## Whole-brain proteome of aged versus young mice

Whole brains from aged and young untreated mice were compared by label-free LC-MS/MS after SDS-PAGE fractionation and in-gel trypsin digestion. The comparison comes from a study that also examined aged mice given spermidine, a dietary polyamine reported to induce autophagy and to counter features of ageing.

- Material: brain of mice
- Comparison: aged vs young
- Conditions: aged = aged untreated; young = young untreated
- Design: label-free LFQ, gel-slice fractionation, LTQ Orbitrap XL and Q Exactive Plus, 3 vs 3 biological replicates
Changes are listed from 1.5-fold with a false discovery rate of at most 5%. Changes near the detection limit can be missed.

Of 5112 proteins tested, 2 were higher and none lower in “aged” than in “young”.

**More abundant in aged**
symbol	accession	protein_name	factor	replicates_agreeing
Hapln2	Q9ESM3	Hyaluronan and proteoglycan link protein 2	6.5-fold	3/3
Hebp1	Q9R257	Heme-binding protein 1	3.2-fold	3/3

Very few proteins pass the test for a difference between the age groups, and all of them are higher in aged brain. These include heme-binding protein 1 and the myelin- and perinodal-matrix link protein HAPLN2, which has been reported to accumulate in the ageing brain.